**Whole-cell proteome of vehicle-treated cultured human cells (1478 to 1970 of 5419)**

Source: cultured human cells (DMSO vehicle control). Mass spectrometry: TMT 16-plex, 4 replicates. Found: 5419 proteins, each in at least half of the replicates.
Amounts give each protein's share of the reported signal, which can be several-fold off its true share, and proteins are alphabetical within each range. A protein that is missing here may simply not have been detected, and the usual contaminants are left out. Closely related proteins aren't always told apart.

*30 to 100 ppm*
- AASS [Q9UDR5]
- ABCC1 [P33527]
- ABCF1 [Q8NE71]
- ABCF2 [Q9UG63]
- ABCF3 [Q9NUQ8]
- ABHD12 [Q8N2K0]
- ABHD16A [O95870]
- ACAA1 [P09110]
- ACAD8 [Q9UKU7]
- ACBD3 [Q9H3P7]
- ACSF2 [Q96CM8]
- ACSL1 [P33121]
- ACTL6A [O96019]
- ADRM1 [Q16186]
- AFDN [P55196]
- AGFG1 [P52594]
- AGTRAP [Q6RW13]
- AHCYL1 [O43865]
- AIFM2 [Q9BRQ8]
- AK1 [P00568]
- AKAP8L [Q9ULX6]
- AKR1A1 [P14550]
- ALAD [P13716]
- ALDH1A3 [P47895]
- ALG2 [Q9H553]
- ANLN [Q9NQW6]
- ANTXR2 [P58335]
- ARAP1 [Q96P48]
- ARF6 [P62330]
- ARHGEF1 [Q92888]
- ARPC1A [Q92747]
- ARPC5 [O15511]
- ARPC5L [Q9BPX5]
- ASAH1 [Q13510]
- ATP11C [Q8NB49]
- ATP5PB [P24539]
- ATP6V1C1 [P21283]
- ATXN2L [Q8WWM7]
- AUP1 [Q9Y679]
- BCAM [P50895]
- BCAT2 [O15382]
- BDH1 [Q02338]
- BPNT1 [O95861]
- BTD [P43251]
- BTF3 [P20290]
- BTN2A1 [Q7KYR7]
- C8orf82 [Q6P1X6]
- CAB39 [Q9Y376]
- CALB2 [P22676]
- CALCOCO2 [Q13137]
- CAVIN3 [Q969G5]
- CBX5 [P45973]
- CC2D1B [Q5T0F9]
- CCDC50 [Q8IVM0]
- CCDC6 [Q16204]
- CCRL2 [O00421]
- CD46 [P15529]
- CD47 [Q08722]
- CD82 [P27701]
- CDC27 [P30260]
- CDH11 [P55287]
- CDH4 [P55283]
- CDK1 [P06493]
- CDK11A [Q9UQ88]
- CEP290 [O15078]
- CFH [P08603]
- CHID1 [Q9BWS9]
- CHMP2A [O43633]
- CLCN7 [P51798]
- CLGN [O14967]
- CLINT1 [Q14677]
- CLIP1 [P30622]
- CLPP [Q16740]
- CMAS [Q8NFW8]
- CNDP2 [Q96KP4]
- CNN2 [Q99439]
- CNN3 [Q15417]
- CNPY2 [Q9Y2B0]
- COA7 [Q96BR5]
- COMT [P21964]
- COPG2 [Q9UBF2]
- COPS3 [Q9UNS2]
- COX6C [P09669]
- CPS1 [P31327]
- CPSF7 [Q8N684]
- CPVL [Q9H3G5]
- CRYZ [Q08257]
- CSF1 [P09603]
- CSNK1A1 [P48729]
- CSNK1D [P48730]
- CSNK2A2 [P19784]
- CSPG4 [Q6UVK1]
- CSRP1 [P21291]
- CTNNB1 [P35222]
- CTPS1 [P17812]
- CTR9 [Q6PD62]
- CTSA [P10619]
- CUL1 [Q13616]
- CUL2 [Q13617]
- CUL4A [Q13619]
- CYB5B [O43169]
- CYFIP1 [Q7L576]
- CYRIB [Q9NUQ9]
- DAG1 [Q14118]
- DARS2 [Q6PI48]
- DBNL [Q9UJU6]
- DCBLD2 [Q96PD2]
- DDAH2 [O95865]
- DDX23 [Q9BUQ8]
- DDX41 [Q9UJV9]
- DECR1 [Q16698]
- DHCR24 [Q15392]
- DHPS [P49366]
- DHRS1 [Q96LJ7]
- DHRS7 [Q9Y394]
- DHX16 [O60231]
- DHX30 [Q7L2E3]
- DIS3 [Q9Y2L1]
- DKC1 [O60832]
- DLG1 [Q12959]
- DNAH11 [Q96DT5]
- DNAJC10 [Q8IXB1]
- DNAJC13 [O75165]
- DOCK7 [Q96N67]
- DPM1 [O60762]
- DPP9 [Q86TI2]
- DRG1 [Q9Y295]
- DSG2 [Q14126]
- DTD1 [Q8TEA8]
- DYNC1I2 [Q13409]
- ECHDC1 [Q9NTX5]
- EFEMP1 [Q12805]
- EHD2 [Q9NZN4]
- EIF1AX [P47813]
- EIF2A [Q9BY44]
- EIF5 [P55010]
- ELOC [Q15369]
- EMC2 [Q15006]
- ENOPH1 [Q9UHY7]
- ENPP1 [P22413]
- EPHB1 [P54762]
- ERH [P84090]
- ETHE1 [O95571]
- EXOSC9 [Q06265]
- EXT2 [Q93063]
- F3 [P13726]
- FABP5 [Q01469]
- FAT1 [Q14517]
- FDPS [P14324]
- FERMT2 [Q96AC1]
- FKBP2 [P26885]
- FKBP3 [Q00688]
- FKBP8 [Q14318]
- FLOT2 [Q14254]
- FMNL2 [Q96PY5]
- FMR1 [Q06787]
- FNDC3B [Q53EP0]
- FUCA1 [P04066]
- FUT8 [Q9BYC5]
- GADD45GIP1 [Q8TAE8]
- GBE1 [Q04446]
- GEMIN4 [P57678]
- GGCT [O75223]
- GHITM [Q9H3K2]
- GJC2 [Q5T442]
- GLB1 [P16278]
- GLG1 [Q92896]
- GLO1 [Q04760]
- GLOD4 [Q9HC38]
- GMFB [P60983]
- GMPPA [Q96IJ6]
- GMPR2 [Q9P2T1]
- GNG5 [P63218]
- GOLGA5 [Q8TBA6]
- GOSR1 [O95249]
- GRB2 [P62993]
- GRN [P28799]
- GSR [P00390]
- H1-2 [P16403]
- HCCS [P53701]
- HIBADH [P31937]
- HINT2 [Q9BX68]
- HLA-DRB1 [P01911]
- HMGCL [P35914]
- HSDL1 [Q3SXM5]
- HSPBP1 [Q9NZL4]
- HSPG2 [P98160]
- HTATIP2 [Q9BUP3]
- HTATSF1 [O43719]
- HYI [Q5T013]
- IFIT1 [P09914]
- IFIT3 [O14879]
- IL6ST [P40189]
- IMPDH1 [P20839]
- INTS3 [Q68E01]
- IPO9 [Q96P70]
- IQGAP2 [Q13576]
- ITPR1 [Q14643]
- KIF2A [O00139]
- KLC2 [Q9H0B6]
- KLC4 [Q9NSK0]
- KMT2C [Q8NEZ4]
- KPNA2 [P52292]
- KPNA4 [O00629]
- KRAS [P01116]
- KRI1 [Q8N9T8]
- KRR1 [Q13601]
- KYNU [Q16719]
- LACTB [P83111]
- LACTB2 [Q53H82]
- LARP1 [Q6PKG0]
- LARP4B [Q92615]
- LEMD2 [Q8NC56]
- LNPK [Q9C0E8]
- LSG1 [Q9H089]
- LSM14A [Q8ND56]
- LSM2 [Q9Y333]
- LSM6 [P62312]
- LSM7 [Q9UK45]
- LSS [P48449]
- LUC7L3 [O95232]
- LYAR [Q9NX58]
- LYN [P07948]
- MACROH2A1 [O75367]
- MAGED2 [Q9UNF1]
- MAN2B1 [O00754]
- MANF [P55145]
- MAP1S [Q66K74]
- MAPK14 [Q16539]
- MARCKSL1 [P49006]
- MAT2B [Q9NZL9]
- MAVS [Q7Z434]
- MBLAC2 [Q68D91]
- MBNL2 [Q5VZF2]
- MCCC1 [Q96RQ3]
- MCU [Q8NE86]
- ME2 [P23368]
- MET [P08581]
- METAP2 [P50579]
- METTL13 [Q8N6R0]
- MFF [Q9GZY8]
- MIA2 [Q96PC5]
- MIX23 [Q4VC31]
- MOB4 [Q9Y3A3]
- MORF4L2 [Q15014]
- MRE11 [P49959]
- MRPL2 [Q5T653]
- MRPL24 [Q96A35]
- MRPL44 [Q9H9J2]
- MRPL45 [Q9BRJ2]
- MRPL57 [Q9BQC6]
- MRPS2 [Q9Y399]
- MRPS23 [Q9Y3D9]
- MRPS27 [Q92552]
- MRPS28 [Q9Y2Q9]
- MRPS34 [P82930]
- MRPS35 [P82673]
- MRPS9 [P82933]
- MTX1 [Q13505]
- MXRA8 [Q9BRK3]
- MYLK2 [Q9H1R3]
- MYO18A [Q92614]
- MYO6 [Q9UM54]
- NAA10 [P41227]
- NAPA [P54920]
- NCAPD2 [Q15021]
- NCBP1 [Q09161]
- NCKAP1 [Q9Y2A7]
- NDUFA6 [P56556]
- NDUFA9 [Q16795]
- NDUFAF4 [Q9P032]
- NDUFB10 [O96000]
- NDUFS6 [O75380]
- NECTIN2 [Q92692]
- NENF [Q9UMX5]
- NFKB1 [P19838]
- NFS1 [Q9Y697]
- NIBAN1 [Q9BZQ8]
- NIPSNAP2 [O75323]
- NMT1 [P30419]
- NOL11 [Q9H8H0]
- NOP16 [Q9Y3C1]
- NOP58 [Q9Y2X3]
- NPM3 [O75607]
- NPTN [Q9Y639]
- NRAS [P01111]
- NT5DC3 [Q86UY8]
- NUP58 [Q9BVL2]
- NUP88 [Q99567]
- NUTF2 [P61970]
- OCIAD1 [Q9NX40]
- OGA [O60502]
- OS9 [Q13438]
- OSBP [P22059]
- OSBPL3 [Q9H4L5]
- OXCT1 [P55809]
- PABPN1 [Q86U42]
- PAF1 [Q8N7H5]
- PAFAH1B3 [Q15102]
- PAPSS2 [O95340]
- PBDC1 [Q9BVG4]
- PBXIP1 [Q96AQ6]
- PCYT1A [P49585]
- PDHB [P11177]
- PDP1 [Q9P0J1]
- PDS5B [Q9NTI5]
- PFAS [O15067]
- PGLS [O95336]
- PGM2 [Q96G03]
- PHKA1 [P46020]
- PICALM [Q13492]
- PIGS [Q96S52]
- PIGT [Q969N2]
- PIN1 [Q13526]
- PKN2 [Q16513]
- PKP2 [Q99959]
- PLAA [Q9Y263]
- PLCG1 [P19174]
- PLD3 [Q8IV08]
- PMVK [Q15126]
- PNN [Q9H307]
- POFUT1 [Q9H488]
- POLD1 [P28340]
- POLR2C [P19387]
- PPID [Q08752]
- PPP1R18 [Q6NYC8]
- PPP2R1B [P30154]
- PPP2R2A [P63151]
- PRKACB [P22694]
- PRKCA [P17252]
- PROS1 [P07225]
- PRPF31 [Q8WWY3]
- PRPF4 [O43172]
- PRXL2A [Q9BRX8]
- PSAP [P07602]
- PSIP1 [O75475]
- PSMB6 [P28072]
- PSMD14 [O00487]
- PSMD8 [P48556]
- PSMD9 [O00233]
- PSPH [P78330]
- PTCD3 [Q96EY7]
- PTGES2 [Q9H7Z7]
- PTPN23 [Q9H3S7]
- PTPRF [P10586]
- PXN [P49023]
- QNG1 [Q5T6V5]
- RAB12 [Q6IQ22]
- RAB18 [Q9NP72]
- RAB19 [A4D1S5]
- RAB43 [Q86YS6]
- RAB4A [P20338]
- RAB4B [P61018]
- RAB6D [Q53S08]
- RAI14 [Q9P0K7]
- RANBP6 [O60518]
- RAP2A [P10114]
- RAP2B [P61225]
- RAP2C [Q9Y3L5]
- RBM12 [Q9NTZ6]
- RBM12B [Q8IXT5]
- RBM22 [Q9NW64]
- RBM4 [Q9BWF3]
- RBM4B [Q9BQ04]
- RBM5 [P52756]
- RBMS2 [Q15434]
- RCC2 [Q9P258]
- RELA [Q04206]
- RHEB [Q15382]
- RNF20 [Q5VTR2]
- RNF40 [O75150]
- RNPEP [Q9H4A4]
- RO60 [P10155]
- ROCK1 [Q13464]
- RP2 [O75695]
- RPL37A [P61513]
- RPL9 [P32969]
- RPS26 [P62854]
- RTN3 [O95197]
- RTRAF [Q9Y224]
- RUFY1 [Q96T51]
- RUVBL1 [Q9Y265]
- SCCPDH [Q8NBX0]
- SEC23A [Q15436]
- SEC31A [O94979]
- SEH1L [Q96EE3]
- SEL1L [Q9UBV2]
- SEPTIN6 [Q14141]
- SERPINE2 [P07093]
- SF1 [Q15637]
- SF3A2 [Q15428]
- SF3B4 [Q15427]
- SGPL1 [O95470]
- SH3GL1 [Q99961]
- SIGMAR1 [Q99720]
- SIN3A [Q96ST3]
- SKP1 [P63208]
- SLC25A10 [Q9UBX3]
- SLC25A12 [O75746]
- SLC25A20 [O43772]
- SLC35A4 [L0R6Q1]
- SLC35E1 [Q96K37]
- SLC38A2 [Q96QD8]
- SLC44A2 [Q8IWA5]
- SMAP [O00193]
- SMARCA1 [P28370]
- SMARCA2 [P51531]
- SMS [P52788]
- SNRPD1 [P62314]
- SNRPGP15 [A8MWD9]
- SNTB2 [Q13425]
- SPCS3 [P61009]
- SPTLC2 [O15270]
- SQSTM1 [Q13501]
- SRC [P12931]
- SRGN [P10124]
- SRM [P19623]
- SRPRB [Q9Y5M8]
- STAG1 [Q8WVM7]
- STAU1 [O95793]
- STBD1 [O95210]
- STRN [O43815]
- STX5 [Q13190]
- STX6 [O43752]
- STXBP2 [Q15833]
- STXBP3 [O00186]
- SUMF2 [Q8NBJ7]
- SUMO1 [P63165]
- SUMO2 [P61956]
- SYVN1 [Q86TM6]
- TACO1 [Q9BSH4]
- TAPBP [O15533]
- TARDBP [Q13148]
- TARS2 [Q9BW92]
- TBCB [Q99426]
- TCERG1 [O14776]
- TEX264 [Q9Y6I9]
- TIMM17B [O60830]
- TIMM29 [Q9BSF4]
- TJP1 [Q07157]
- TMEM106B [Q9NUM4]
- TMEM70 [Q9BUB7]
- TMF1 [P82094]
- TMOD2 [Q9NZR1]
- TMOD3 [Q9NYL9]
- TMTC3 [Q6ZXV5]
- TOLLIP [Q9H0E2]
- TOMM40 [O96008]
- TOMM5 [Q8N4H5]
- TOR1AIP2 [Q8NFQ8]
- TP53 [P04637]
- TPBG [Q13641]
- TRIM24 [O15164]
- TRMT10C [Q7L0Y3]
- TSPO [P30536]
- TSR1 [Q2NL82]
- TTLL12 [Q14166]
- TUBG1 [P23258]
- TXN2 [Q99757]
- TXNL1 [O43396]
- TXNRD3 [Q86VQ6]
- UBA3 [Q8TBC4]
- UBAP2L [Q14157]
- UBE2Z [Q9H832]
- UBLCP1 [Q8WVY7]
- UBXN4 [Q92575]
- UBXN7 [O94888]
- UFD1 [Q92890]
- UMPS [P11172]
- UNC13D [Q70J99]
- USP39 [Q53GS9]
- USP7 [Q93009]
- USP9X [Q93008]
- VAMP8 [Q9BV40]
- VEGFA [P15692]
- VPS45 [Q9NRW7]
- VRK1 [Q99986]
- WARS2 [Q9UGM6]
- WBP11 [Q9Y2W2]
- WFS1 [O76024]
- XAB2 [Q9HCS7]
- XPNPEP3 [Q9NQH7]
- XPO5 [Q9HAV4]
- XPO7 [Q9UIA9]
- YES1 [P07947]
- YTHDC1 [Q96MU7]
- YY1 [P25490]
- ZC3H14 [Q6PJT7]
- ZC3H15 [Q8WU90]
- ZC3H18 [Q86VM9]
- ZMPSTE24 [O75844]
- ZNF326 [Q5BKZ1]
- ZRANB2 [O95218]